Mus musculus Mlf1 Myeloid leukemia factor 1 [Q9QWV4]

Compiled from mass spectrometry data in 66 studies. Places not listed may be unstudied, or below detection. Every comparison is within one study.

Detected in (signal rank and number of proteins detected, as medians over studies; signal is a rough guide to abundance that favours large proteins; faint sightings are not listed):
- muscle	no. 430 of 3500 (1 study)
- triceps brachii muscle	no. 830 of 2000 (1 study)
- testis	no. 1600 of 5900 (3 studies, 1500 to 2600)
- soleus muscle	no. 1500 of 4900 (4 studies, 280 to 2500)
- gastrocnemius muscle	no. 1400 of 3800 (4 studies, 1400 to 2200)
- lung	no. 1900 of 6300 (7 studies, 850 to 4500)
- sperm	no. 1700 of 4600 (2 studies, 1000 to 2400)
- skeletal muscle	no. 1600 of 3800 (9 studies, middle half 1300 to 2300)
- quadriceps muscle	no. 1500 of 3100 (3 studies, 1100 to 1700)
- right ventricle	no. 1900 of 4800 (2 studies, 1500 to 2200)
- alveolar type 2 cells	no. 1700 of 3700 (1 study)
- cardiomyocytes	no. 2300 of 5800 (2 studies, 2100 to 2400)
- round spermatids	no. 2400 of 6100 (2 studies, 1800 to 3000)
- left ventricle	no. 2200 of 4800 (3 studies, 1600 to 2500)
- tibialis anterior muscle	no. 1800 of 3000 (1 study)
- heart	no. 2200 of 4500 (17 studies, middle half 1800 to 2900)
- astrocytes	no. 2900 of 6200 (1 study)
- subcutaneous white adipose tissue	no. 3100 of 6900 (2 studies, 1200 to 5100)
- forebrain	no. 3500 of 7600 (1 study)
- spermatocytes	no. 3800 of 7000 (1 study)
- cardiac outflow tract	no. 3800 of 6200 (1 study)
- diaphragm	no. 3900 of 6100 (1 study)
- brain	no. 4800 of 9100 (2 studies, 3300 to 6300)
- hypothalamus	no. 3900 of 6000 (1 study)

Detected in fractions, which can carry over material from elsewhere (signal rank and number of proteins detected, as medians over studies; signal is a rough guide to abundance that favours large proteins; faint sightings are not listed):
- skeletal muscle, insoluble fraction	no. 110 of 1800 (1 study)
- heart, decellularized extracellular matrix	no. 460 of 2600 (1 study)

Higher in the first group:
- sorted male germ cells from mouse testis; round spermatids vs late diplotene spermatocytes: 2.1-fold (n=3)

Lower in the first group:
- gastrocnemius muscle of adult male mice; COX10 knockout vs wild type: 1.9-fold (n=3)
- heart tissue of mice; heterozygous Chchd10 mutant knock-in vs wild type: 1.5-fold (n=4)
- sorted male germ cells from mouse testis; zygotene vs leptotene spermatocytes: 1.9-fold (n=3)
- testes of adult mice; Mov10l1 conditional knockout vs littermate control: 2-fold (n=5)

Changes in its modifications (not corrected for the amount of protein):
- S34 phosphorylation (Q9QWV4): ULK1/ULK2 double knockout mouse embryonic fibroblasts; HBSS starvation (1 h) vs fed DMEM, in ULK1-re-expressing cells: 2.2-fold lower (n=5)
- S34 phosphorylation (Q9QWV4): left ventricle tissue of adult mice; enalapril and metoprolol vs saline, in sham-operated mice: 4.1-fold lower (n=6)
- S34 phosphorylation (Q9QWV4): mouse NIH3T3 cell clones stably expressing human Erk1; day 3 vs day 1 after plating, Erk1 R84H: 6.6-fold lower (n=3)
- S34 phosphorylation (Q9QWV4): mouse NMuMG mammary epithelial cells stably expressing the indicated construct; full-length Fgfr2 overexpression vs GFP: 1.6-fold lower (n=4)
- S34 phosphorylation (Q9QWV4): mouse NMuMG mammary epithelial cells stably expressing the indicated construct; Fgfr2 lacking exon 18 overexpression vs GFP: 1.9-fold lower (n=4)
- S8 phosphorylation (Q9QWV4): ULK1/ULK2 double knockout mouse embryonic fibroblasts; HBSS starvation (1 h) vs fed DMEM, in ULK1-re-expressing cells: 5.3-fold lower (n=5)